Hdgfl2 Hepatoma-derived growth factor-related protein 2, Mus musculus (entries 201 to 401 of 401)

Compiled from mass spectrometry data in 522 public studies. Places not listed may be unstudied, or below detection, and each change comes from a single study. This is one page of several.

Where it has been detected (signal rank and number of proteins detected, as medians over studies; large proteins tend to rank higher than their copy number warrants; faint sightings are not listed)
- hippocampus; no. 2700 of 5000 (21 studies, middle half 1900 to 2900)
- cultured microglia; no. 3200 of 7000 (1 study)
- kidney; no. 2900 of 6000 (15 studies, middle half 2300 to 3300)
- cardiomyocytes; no. 2900 of 5800 (2 studies, 2500 to 3200)
- Hepa 1-6 cells; no. 3400 of 7800 (1 study)
- subcutaneous adipose tissue; no. 3100 of 6200 (2 studies, 2400 to 3700)
- late 2-cell embryo; no. 2800 of 5200 (2 studies, 2500 to 3100)
- pancreatic cancer organoids; no. 2800 of 5100 (1 study)
- full-grown oocytes; no. 2600 of 4200 (1 study)
- striatum; no. 3100 of 6100 (6 studies, 1400 to 4100)
- hippocampal neurons; no. 3400 of 7300 (2 studies, 3300 to 3600)
- peritoneal macrophages; no. 3300 of 6800 (1 study)
- circle of Willis; no. 2500 of 4000 (1 study)
- peritoneal mast cells; no. 2800 of 4700 (1 study)
- gonadal white adipocytes; no. 3600 of 7600 (1 study)
- submandibular gland; no. 2500 of 3900 (1 study)
- epididymal white adipose tissue; no. 2800 of 4800 (1 study)
- intestinal organoids; no. 3000 of 5300 (2 studies, 2600 to 3400)
- preosteoclasts; no. 3100 of 5600 (1 study)
- ileum; no. 3300 of 6100 (1 study)
- γδT17 cells; no. 3400 of 6100 (1 study)
- cecum; no. 2900 of 4200 (1 study)
- right ventricle; no. 3100 of 4900 (3 studies, 1300 to 3200)
- pericytes; no. 3200 of 5000 (1 study)
- cultured hippocampal neurons; no. 3000 of 4400 (1 study)
- cortex; no. 3700 of 6700 (1 study)
- distal colon; no. 3500 of 6000 (1 study)
- small intestine epithelium; no. 3200 of 4900 (1 study)
- soleus muscle; no. 3300 of 5100 (2 studies, 3100 to 3500)
- left atrium; no. 3300 of 5300 (2 studies, 3000 to 3600)
- intestinal epithelial cells; no. 4000 of 7300 (1 study)
- macrophages; no. 3500 of 5500 (2 studies, 3200 to 3800)
- splenic red pulp macrophages; no. 3800 of 6400 (1 study)
- right atrium; no. 3500 of 5500 (2 studies, 3200 to 3800)
- proximal colon; no. 3700 of 5900 (1 study)
- thoracic aorta; no. 4300 of 7900 (1 study)
- paw skin; no. 4100 of 6900 (2 studies, 3200 to 5100)
- lung fibroblasts; no. 4500 of 7100 (1 study)
- mammary xenograft tumor (Homo sapiens with Mus musculus); no. 5600 of 8100 (1 study)

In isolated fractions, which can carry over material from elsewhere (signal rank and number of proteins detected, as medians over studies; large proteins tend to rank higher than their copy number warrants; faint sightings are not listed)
- embryonic stem cells, mitotic chromosomes; no. 66 of 3100 (1 study)
- kidney, nuclear extract; no. 460 of 7200 (1 study)
- lung, nuclear extract; no. 480 of 7400 (1 study)
- forebrain excitatory neurons, nucleus; no. 270 of 2100 (1 study)
- brain, peptide fraction (molecular weight cut-off filtrate); no. 140 of 630 (1 study)
- embryonic stem cells, chromatin; no. 340 of 3200 (5 studies, 310 to 560)
- embryonic stem cells, acid-extracted histones; no. 260 of 1200 (1 study)
- cerebral cortex, cytosol; no. 700 of 8200 (1 study)
- C2C12 cells, nucleus; no. 600 of 5800 (1 study)
- early differentiated embryonic stem cells, chromatin; no. 520 of 4200 (1 study)
- liver, pericentric heterochromatin; no. 420 of 2100 (1 study)
- embryonic stem cells, nucleus; no. 640 of 4900 (2 studies, 630 to 650)
- liver, nuclear extract; no. 750 of 6500 (1 study)
- brain endothelial cells, extracellular vesicles; no. 700 of 4900 (1 study)
- hippocampus, cytosol; no. 880 of 7800 (1 study)
- iKras PDAC cells, RNA-bound proteins (OOPS interface); no. 520 of 2200 (1 study)
- C2C12 cells, cytoplasm; no. 1000 of 6900 (1 study)
- retina outer nuclear layer, outer nuclear layer; no. 690 of 3200 (1 study)
- embryonic stem cells, nuclear extract; no. 730 of 3200 (2 studies, 500 to 950)
- pluripotent stem cells, chromatin; no. 970 of 5600 (1 study)
- brain, nucleus; no. 770 of 3100 (1 study)
- brain, pericentric heterochromatin; no. 750 of 2800 (1 study)
- epiblast stem cells, chromatin; no. 940 of 4000 (1 study)
- bone marrow, cytoplasm; no. 1800 of 8000 (1 study)
- brain microvessels, microvascular fragments; no. 2400 of 9100 (1 study)

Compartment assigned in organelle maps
- nucleus; liver

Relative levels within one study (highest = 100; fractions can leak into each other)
- blastocyst 100, morula 70, 8-cell embryo 52, 4-cell embryo 38, down to MII oocytes 29
- microglia 100, BV-2 cells 22, cultured microglia 19
- liver 100, kidney 96, brain 89, heart 73, down to spleen 34
- dorsal root ganglion 100, paw skin 54, dorsal spinal cord 51, sciatic nerve 36
- fractions of neural stem cells: nucleus 100, cytosol 85, whole 46

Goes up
- activated vs naive, in primary B cells from mouse lymph nodes: 1.6× (n=3)
- blastocyst vs full-grown oocyte, in blastocysts from C57BL/6J female x PWK/PhJ male mice, cultured in vitro from 8-cell embryos vs full-grown oocytes of C57BL/6J female mice: quantified only in Blastocyst (n=2)
- Pam3CSK4 (100 ng/mL, 6 h) vs untreated, in immortalized bone-marrow-derived macrophages from mice: 1.5× (n=3)
- Pam3CSK4 priming then transfected Kdo2-lipid A vs untreated, in immortalized bone-marrow-derived macrophages from mice: 1.5× (n=3)
- SEKI melanoma xenograft cachexia vs tumour-free controls, males, in liver of BALB/c nude mice: 1.3× (n=2)
- valinomycin with oleic acid vs valinomycin alone, in mouse NIH-3T3 fibroblasts: 2.5× (n=3)

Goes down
- Myc knockout vs control, in splenic follicular B cells from mice, sorted and activated in culture with anti-IgM and IL-4 for 24 h: 2× (n=3)
- TLR9 ligand added vs none, in Rock1 knockout B cells stimulated with anti-IgM and anti-CD40, in splenic CD23+ B cells from mice, purified and stimulated in vitro: 1.3× (n=4)
- leukemia with heterozygous mutant IL7R vs control pro/pre-B cells, in sorted CD45-intermediate B220-intermediate IgM-negative pro- and pre-B cell precursors from bone marrow of mice: 1.5× (n=3)
- CD3/CD28 activation for 48 h vs non-stimulated, empty vector, in primary CD4+ T cells from mice transduced with an empty vector: 1.6× (n=4)
- CD3/CD28 stimulation for 48 h vs not stimulated, Foxk1 knockout, in CD8+ T cells from wild-type mice: 1.5× (n=4)
- day 4 neutrophils vs day 0 progenitors, control cells, in neutrophils differentiated from mouse Hoxb8 cells for 4 days vs mouse Hoxb8 cell-derived progenitors, before differentiation: 1.5× (n=3)
- high-fat diet-induced obesity vs chow-fed control, in inguinal white adipose tissue of adult male C57BL/6J mice: 2× (n=5)
- 4 weeks vs 1 week of age, in kidney of C57BL/6J mice: 1.7× (n=10)
- postnatal day 1 vs embryonic day 15.5, wild type, in whole lenses of postnatal day 1 C57BL/6J mice vs whole lenses of embryonic day 15.5 C57BL/6J mice: 1.4× (n=3)
- valinomycin vs vehicle, in mouse NIH-3T3 fibroblasts: 3.2× (n=3)
- postnatal day 5 vs day 2, in oocytes isolated from mouse ovaries: 1.7× (n=6)
- postnatal day 15 vs day 10, in oocytes isolated from mouse ovaries: 2× (n=6)
- beta-cell Vps41 knockout vs floxed control, in pancreatic islets of female mice: 1.7× (n=3)
- 24 h 2D culture of primary hepatocytes vs whole liver, in primary hepatocytes isolated from liver of adult male C57BL/6NTac mice and 2D-cultured vs liver of adult male C57BL/6NTac mice: 4.7× (n=8)

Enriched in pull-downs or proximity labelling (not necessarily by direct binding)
- MECP2 BioID pull-down vs luciferase BioID control, in BioID streptavidin pull-downs from cultured mouse cortical neurons: 3.3× (n=3)
- IFT140 pull-down vs GFP control pull-down, in wild-type embryos, in immunoprecipitates from E11.5 mouse embryos: 8.9× (n=6)
- IFT140 pull-down vs GFP control pull-down, in Wdr35 knockout embryos, in immunoprecipitates from E11.5 mouse embryos: 5.7× (n=6)
- EdU pulse vs DMSO control, harvested immediately, in streptavidin pull-downs of EdU-labelled DNA-bound proteins from murine polyomavirus-infected C57 mouse embryonic fibroblasts: 7.1× (n=5)
- EdU pulse-chase (2 h) vs DMSO control with 2 h chase, in streptavidin pull-downs of EdU-labelled DNA-bound proteins from murine polyomavirus-infected C57 mouse embryonic fibroblasts: 6.7× (n=5)
- CBX1 reader-BASU pull-down vs nuclear BASU alone, in streptavidin pull-downs of nuclear lysates from mouse embryonic stem cells expressing BASU-tagged constructs: 3.1× (n=4)
- flow-sorted mitotic chromosomes vs mitotic lysate pellet, in mitotic lysate pellet of metaphase-arrested mouse E14Tg2a embryonic stem cells: 8.4× (n=3)
- MCM2-TurboID pull-down vs control, in streptavidin pull-downs of biotinylated proteins from S-phase synchronized mouse NIH3T3 cells: 6.6× (n=2)
- POLE3-TurboID pull-down vs control, in streptavidin pull-downs of biotinylated proteins from S-phase synchronized mouse NIH3T3 cells: 14× (n=2)
- POLE4-TurboID pull-down vs control, in streptavidin pull-downs of biotinylated proteins from S-phase synchronized mouse NIH3T3 cells: 3.7× (n=2)

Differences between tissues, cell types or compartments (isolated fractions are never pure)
- cerebellum vs frontal cortex, in Mus musculus: 1.6× higher (n=8)
- dentate gyrus granule cells vs CA pyramidal cells, in Mus musculus: 3× higher (n=2)
- dorsal spinal cord vs dorsal root ganglia, in Mus musculus: 1.9× lower (n=6)
- nuclear extract vs cytosolic fraction, in fractions of E14 mouse embryonic stem cells: 3.9× higher (n=2)
- BFP-positive vs reporter-negative cells, in FACS-sorted cells from mouse embryonic stem cell-derived gastruloids: 1.6× lower (n=3)
- kidney vs brain, in Mus musculus: 1.6× lower (n=2)
- kidney vs liver, ZT4, in Mus musculus nuclear extract: 1.8× higher (n=3)
- Lgr5-high cells vs Lgr5-low cells, in Mus musculus: 1.7× higher (n=12)
- liver vs brain, in Mus musculus: 1.5× lower (n=2)
- nucleus vs whole cell input, in mouse neural stem cells: 2.2× higher (n=4)
- podocytes vs endothelial cells, in Mus musculus: 1.8× lower (n=5)
- outer nuclear layer vs photoreceptor segments, in control mice, in Mus musculus: 14× higher (n=6)
- TIS vs parental cell lysate, in Mus musculus T-cell blasts: quantified only in CD4 T cells (n=3)
- tendon vs central muscle, in soleus muscle of mice, dissected into parts: 6.8× higher (n=4)
- tendon vs muscle-tendon junction, in soleus muscle of mice, dissected into parts: 2.7× higher (n=4)
- thymus vs spleen, in Mus musculus: 1.5× higher (n=3)

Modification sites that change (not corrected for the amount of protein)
- S137 phosphorylation (Q3UMU9): dexamethasone vs untreated, both insulin-stimulated, in mouse 3T3-L1 adipocytes differentiated in culture: 2.3× higher (n=4)
- S174 phosphorylation (Q3UMU9): Ybx1 shRNA knockdown vs non-targeting shRNA, in mouse Ba/F3 pro-B cells expressing JAK2 V617F: 2.6× higher (n=4)
- S199 phosphorylation (Q3UMU9): dexamethasone vs untreated, both insulin-stimulated, in mouse 3T3-L1 adipocytes differentiated in culture: 2× higher (n=4)
- S199 phosphorylation (Q3UMU9): JAK2 V617F vs wild-type JAK2, both untreated, in mouse Ba/F3 pro-B cells expressing JAK2: 1.7× lower (n=4)
- S199 phosphorylation (Q3UMU9): quizartinib (24 h) vs untreated, in mouse Ba/F3 cells expressing FLT3-ITD with the insertion in the juxtamembrane domain: 4.5× higher (n=4)
- S229 phosphorylation (Q3UMU9): chronic insulin vs untreated, both insulin-stimulated, in mouse 3T3-L1 adipocytes differentiated in culture: 1.8× higher (n=4)
- S229 phosphorylation (Q3UMU9): dexamethasone vs untreated, both insulin-stimulated, in mouse 3T3-L1 adipocytes differentiated in culture: 1.9× higher (n=4)
- S229 phosphorylation (Q3UMU9): Ybx1 shRNA knockdown vs non-targeting shRNA, in mouse Ba/F3 pro-B cells expressing JAK2 V617F: 4.1× higher (n=4)
- S231 phosphorylation (Q3UMU9): JAK2 V617F vs wild-type JAK2, both untreated, in mouse Ba/F3 pro-B cells expressing JAK2: 2.3× lower (n=4)
- S231 phosphorylation (Q3UMU9): Ybx1 shRNA knockdown vs non-targeting shRNA, in mouse Ba/F3 pro-B cells expressing JAK2 V617F: 1.6× higher (n=4)
- S233 phosphorylation (Q3UMU9): dexamethasone vs untreated, both insulin-stimulated, in mouse 3T3-L1 adipocytes differentiated in culture: 1.6× higher (n=4)
- S233 phosphorylation (Q3UMU9): dexamethasone vs untreated, both unstimulated, in mouse 3T3-L1 adipocytes differentiated in culture: 2.6× higher (n=4)
- S233 phosphorylation (Q3UMU9): JAK2 V617F vs wild-type JAK2, both untreated, in mouse Ba/F3 pro-B cells expressing JAK2: 2.3× lower (n=4)
- S233 phosphorylation (Q3UMU9): Ybx1 shRNA knockdown vs non-targeting shRNA, in mouse Ba/F3 pro-B cells expressing JAK2 V617F: 1.7× higher (n=4)
- S235 phosphorylation (Q3UMU9): dexamethasone vs untreated, both insulin-stimulated, in mouse 3T3-L1 adipocytes differentiated in culture: 1.6× higher (n=4)
- S239 phosphorylation (Q3UMU9): dexamethasone vs untreated, both insulin-stimulated, in mouse 3T3-L1 adipocytes differentiated in culture: 1.9× higher (n=4)
- S239 phosphorylation (Q3UMU9): EPO vs untreated, wild-type JAK2, in mouse Ba/F3 pro-B cells expressing JAK2: quantified only in WT EPO (n=4)
- S266 phosphorylation (Q3UMU9): 72 h of epiblast-like cell induction vs untreated, in mouse embryonic stem cells (E14TG2a) differentiated towards epiblast-like cells: quantified only in 72 h (n=4)
- S366 and/or S367 phosphorylation (Q3UMU9): dexamethasone vs untreated, both insulin-stimulated, in mouse 3T3-L1 adipocytes differentiated in culture: 1.7× higher (n=4)
- S366 and/or S367 phosphorylation (Q3UMU9): TNF vs untreated, both insulin-stimulated, in mouse 3T3-L1 adipocytes differentiated in culture: 1.6× higher (n=4)
- S366 and/or S367 phosphorylation (Q3UMU9): dexamethasone vs untreated, both unstimulated, in mouse 3T3-L1 adipocytes differentiated in culture: 1.7× higher (n=4)
- S391 phosphorylation (Q3UMU9): ruxolitinib and EPO vs EPO alone, wild-type JAK2, in mouse Ba/F3 pro-B cells expressing JAK2: quantified only in WT RUX+EPO (n=4)
- S392 phosphorylation (Q3UMU9): JAK2 V617F vs wild-type JAK2, both untreated, in mouse Ba/F3 pro-B cells expressing JAK2: 2.5× lower (n=4)
- S392 phosphorylation (Q3UMU9): ruxolitinib and EPO vs EPO alone, wild-type JAK2, in mouse Ba/F3 pro-B cells expressing JAK2: 3× lower (n=4)
- S393 phosphorylation (Q3UMU9): JAK2 V617F vs wild-type JAK2, both untreated, in mouse Ba/F3 pro-B cells expressing JAK2: 2.1× higher (n=4)
- S393 phosphorylation (Q3UMU9): EPO vs untreated, wild-type JAK2, in mouse Ba/F3 pro-B cells expressing JAK2: 2.3× higher (n=4)
- S395 phosphorylation (Q3UMU9): 72 h of epiblast-like cell induction vs untreated, in mouse embryonic stem cells (E14TG2a) differentiated towards epiblast-like cells: 3.9× higher (n=4)
- S417 phosphorylation (Q3UMU9): 4OHT induction of cRAF-ErT2 (2 h) vs non-induced, both with DMSO, in Erk1-knockout, Erk2-null mouse embryonic stem cells expressing analogue-sensitive Erk2 Q103A and inducible cRAF-ErT2: 1.3× lower (n=3)
- S450 phosphorylation (Q3UMU9): insulin stimulation vs no insulin, both untreated, in 3T3-L1 adipocytes differentiated in culture from fibroblasts: 21× higher (n=4)
- S450 phosphorylation (Q3UMU9): insulin (100 nM, 10 min) vs no insulin, in control cells, in mouse 3T3-L1 adipocytes differentiated in culture: 18× higher (n=6)
- S450 phosphorylation (Q3UMU9): insulin (100 nM, 10 min) vs no insulin, in chronic insulin-treated cells, in mouse 3T3-L1 adipocytes differentiated in culture: 13× higher (n=4)
- S450 phosphorylation (Q3UMU9): insulin (100 nM, 10 min) vs no insulin, in dexamethasone-treated cells, in mouse 3T3-L1 adipocytes differentiated in culture: 10× higher (n=4)
- S450 phosphorylation (Q3UMU9): insulin (100 nM, 10 min) vs no insulin, in TNF-treated cells, in mouse 3T3-L1 adipocytes differentiated in culture: 14× higher (n=4); this study has 5 more such comparisons
- S450 phosphorylation (Q3UMU9): ruxolitinib and EPO vs EPO alone, wild-type JAK2, in mouse Ba/F3 pro-B cells expressing JAK2: quantified only in WT EPO (n=4)
- S450 phosphorylation (Q3UMU9): quizartinib (24 h) vs untreated, in mouse Ba/F3 cells expressing FLT3-ITD with the insertion in the juxtamembrane domain: 3.2× lower (n=4)
- S450 phosphorylation (Q3UMU9): HBSS starvation (1 h) vs fed DMEM, in ULK1-re-expressing cells, in ULK1/ULK2 double knockout mouse embryonic fibroblasts: 15× lower (n=5)
- S450 phosphorylation (Q3UMU9): Dp1Tyb (three Dyrk1a copies) vs Dp1Tyb with Dyrk1a reduced to two copies, in embryonic hearts of E13.5 mice: 1.4× lower (n=5)
- S450 phosphorylation (Q3UMU9): 5 min of epiblast-like cell induction vs untreated, in mouse embryonic stem cells (E14TG2a) differentiated towards epiblast-like cells: 4.4× higher (n=4)
- S450 phosphorylation (Q3UMU9): 30 min of epiblast-like cell induction vs untreated, in mouse embryonic stem cells (E14TG2a) differentiated towards epiblast-like cells: 4.4× higher (n=4)
- S450 phosphorylation (Q3UMU9): 1 h of epiblast-like cell induction vs untreated, in mouse embryonic stem cells (E14TG2a) differentiated towards epiblast-like cells: 3.2× higher (n=4)
- S450 phosphorylation (Q3UMU9): 4OHT induction of cRAF-ErT2 (2 h) vs non-induced, both with DMSO, in Erk1-knockout, Erk2-null mouse embryonic stem cells expressing analogue-sensitive Erk2 Q103A and inducible cRAF-ErT2: 1.5× higher (n=3)
- S450 phosphorylation (Q3UMU9): 1-NM-PP1 vs DMSO pretreatment, both with 4OHT induction, in Erk1-knockout, Erk2-null mouse embryonic stem cells expressing analogue-sensitive Erk2 Q103A and inducible cRAF-ErT2: 1.7× lower (n=3)
- S450 phosphorylation (Q3UMU9): enalapril and metoprolol vs saline, in sham-operated mice, in left ventricle tissue of adult mice: 2.6× lower (n=6)
- S450 phosphorylation (Q3UMU9): pilocarpine-induced status epilepticus vs mock treatment, both 4 h after, diazepam given to both, in hippocampus of adult male C57BL/6N mice: 2.8× higher (n=4)
- S450 phosphorylation (Q3UMU9): pilocarpine-induced status epilepticus vs mock treatment, both 24 h after, diazepam given to both, in hippocampus of adult male C57BL/6N mice: 1.4× higher (n=4)
- S450 phosphorylation (Q3UMU9): 32 °C vs 37 °C, both in 350 mOsm/l medium, in quiescent primary lung fibroblasts from mice, grown to confluence in culture: 3.7× lower (n=2)
- S450 phosphorylation (Q3UMU9): Fgfr2 lacking exon 18 overexpression vs GFP, in mouse NMuMG mammary epithelial cells stably expressing the indicated construct: 2.3× higher (n=4)
- S450 phosphorylation (Q3UMU9): Fgfr2 lacking exon 18 vs full-length Fgfr2, in mouse NMuMG mammary epithelial cells stably expressing the indicated construct: 2.3× higher (n=4)
- S450 phosphorylation (Q3UMU9): Fgfr2 lacking exon 18 fused to Bicc1 vs full-length Fgfr2 fused to Bicc1, in mouse NMuMG mammary epithelial cells stably expressing the indicated construct: 1.7× higher (n=3)
- S454 phosphorylation (Q3UMU9): insulin stimulation vs no insulin, both untreated, in 3T3-L1 adipocytes differentiated in culture from fibroblasts: 9.3× higher (n=4)
- S454 phosphorylation (Q3UMU9): insulin (100 nM, 10 min) vs no insulin, in control cells, in mouse 3T3-L1 adipocytes differentiated in culture: 8.5× higher (n=6)
- S454 phosphorylation (Q3UMU9): insulin (100 nM, 10 min) vs no insulin, in chronic insulin-treated cells, in mouse 3T3-L1 adipocytes differentiated in culture: 5× higher (n=4)
- S454 phosphorylation (Q3UMU9): insulin (100 nM, 10 min) vs no insulin, in dexamethasone-treated cells, in mouse 3T3-L1 adipocytes differentiated in culture: 5.8× higher (n=4)
- S454 phosphorylation (Q3UMU9): insulin (100 nM, 10 min) vs no insulin, in TNF-treated cells, in mouse 3T3-L1 adipocytes differentiated in culture: 3.9× higher (n=4); this study has 4 more such comparisons
- S454 phosphorylation (Q3UMU9): 4OHT induction of cRAF-ErT2 (2 h) vs non-induced, both with DMSO, in Erk1-knockout, Erk2-null mouse embryonic stem cells expressing analogue-sensitive Erk2 Q103A and inducible cRAF-ErT2: 1.4× higher (n=3)
- S454 phosphorylation (Q3UMU9): 1-NM-PP1 vs DMSO pretreatment, both with 4OHT induction, in Erk1-knockout, Erk2-null mouse embryonic stem cells expressing analogue-sensitive Erk2 Q103A and inducible cRAF-ErT2: 1.7× lower (n=3)
- S454 phosphorylation (Q3UMU9): 450 mOsm/l medium vs 350 mOsm/l control, both at 37 °C, in quiescent primary lung fibroblasts from mice, grown to confluence in culture: 1.9× lower (n=2)
- S466 and/or S476 phosphorylation (Q3UMU9): ErbB2 knock-in with ERRα knockout vs wild type, in hearts of 15-week-old male FVB mice: quantified only in KI:KO (n=5)
- S603 phosphorylation (Q3UMU9): TNF vs untreated, both insulin-stimulated, in mouse 3T3-L1 adipocytes differentiated in culture: 2× higher (n=4)
- S603 phosphorylation (Q3UMU9): ruxolitinib and EPO vs EPO alone, wild-type JAK2, in mouse Ba/F3 pro-B cells expressing JAK2: 1.7× higher (n=4)
- S620 phosphorylation (Q3UMU9): dexamethasone vs untreated, both insulin-stimulated, in mouse 3T3-L1 adipocytes differentiated in culture: 1.6× higher (n=4)
- S620 phosphorylation (Q3UMU9): TNF vs untreated, both insulin-stimulated, in mouse 3T3-L1 adipocytes differentiated in culture: 1.6× higher (n=4)
- S620 phosphorylation (Q3UMU9): antimycin A vs untreated, both insulin-stimulated, in mouse 3T3-L1 adipocytes differentiated in culture: 1.5× higher (n=4)
- S628 phosphorylation (Q3UMU9): dexamethasone vs untreated, both unstimulated, in mouse 3T3-L1 adipocytes differentiated in culture: 1.8× higher (n=4)
- S628 phosphorylation (Q3UMU9): quizartinib (24 h) vs untreated, in mouse Ba/F3 cells expressing FLT3-ITD with the insertion in the juxtamembrane domain: 1.8× higher (n=4)
- S628 phosphorylation (Q3UMU9): day 3 vs day 1 after plating, Erk1 R84H, in mouse NIH3T3 cell clones stably expressing human Erk1: 2.4× higher (n=3)
- S635 phosphorylation (Q3UMU9): TrkC D240A;D242A knock-in vs wild type, in cortex of 4-6 week-old mice: 1.6× lower (n=4)
- S635 phosphorylation (Q3UMU9): day 3 vs day 1 after plating, wild-type Erk1, in mouse NIH3T3 cell clones stably expressing human Erk1: 4.2× higher (n=3)
- S640 phosphorylation (Q3UMU9): TNF vs untreated, both insulin-stimulated, in mouse 3T3-L1 adipocytes differentiated in culture: 2.3× higher (n=4)
- S640 phosphorylation (Q3UMU9): TNF vs untreated, both unstimulated, in mouse 3T3-L1 adipocytes differentiated in culture: 2.9× higher (n=4)
- S640 phosphorylation (Q3UMU9): JAK2 V617F vs wild-type JAK2, both untreated, in mouse Ba/F3 pro-B cells expressing JAK2: 2.9× lower (n=4)
- S640 phosphorylation (Q3UMU9): EPO vs untreated, wild-type JAK2, in mouse Ba/F3 pro-B cells expressing JAK2: 3.4× lower (n=4)
- S640 phosphorylation (Q3UMU9): MEK inhibitor vs DMSO, in mouse Ba/F3 pro-B cells expressing JAK2 V617F: 2.1× higher (n=4)
- S659 phosphorylation (Q3UMU9): JAK2 V617F vs wild-type JAK2, both untreated, in mouse Ba/F3 pro-B cells expressing JAK2: 1.6× higher (n=4)
- S659 phosphorylation (Q3UMU9): EPO vs untreated, wild-type JAK2, in mouse Ba/F3 pro-B cells expressing JAK2: 2× higher (n=4)
- S659 phosphorylation (Q3UMU9): ruxolitinib and EPO vs EPO alone, wild-type JAK2, in mouse Ba/F3 pro-B cells expressing JAK2: 7.3× lower (n=4)
- S659 phosphorylation (Q3UMU9): Ybx1 shRNA knockdown vs non-targeting shRNA, in mouse Ba/F3 pro-B cells expressing JAK2 V617F: 3× higher (n=4)
- S659 phosphorylation (Q3UMU9): quizartinib (24 h) vs untreated, in mouse Ba/F3 cells expressing FLT3-ITD with the insertion in the tyrosine kinase domain: 2.8× lower (n=4)
- S659 phosphorylation (Q3UMU9): HBSS starvation (1 h) vs fed DMEM, in ULK1-re-expressing cells, in ULK1/ULK2 double knockout mouse embryonic fibroblasts: 2× lower (n=5)
- S659 phosphorylation (Q3UMU9): Fgfr2 lacking exon 18 vs full-length Fgfr2, in mouse NMuMG mammary epithelial cells stably expressing the indicated construct: 1.5× higher (n=4)
- S661 phosphorylation (Q3UMU9): JAK2 V617F vs wild-type JAK2, both untreated, in mouse Ba/F3 pro-B cells expressing JAK2: 2.5× lower (n=4)
- S661 phosphorylation (Q3UMU9): 72 h of epiblast-like cell induction vs untreated, in mouse embryonic stem cells (E14TG2a) differentiated towards epiblast-like cells: 6.8× higher (n=4)
- T136 phosphorylation (Q3UMU9): TNF vs untreated, both insulin-stimulated, in mouse 3T3-L1 adipocytes differentiated in culture: 2.4× higher (n=4)
- T136 phosphorylation (Q3UMU9): antimycin A vs untreated, both insulin-stimulated, in mouse 3T3-L1 adipocytes differentiated in culture: 2.2× higher (n=4)
- T204 phosphorylation (Q3UMU9): Ybx1 shRNA knockdown vs non-targeting shRNA, in mouse Ba/F3 pro-B cells expressing JAK2 V617F: quantified only in shNT control (n=4)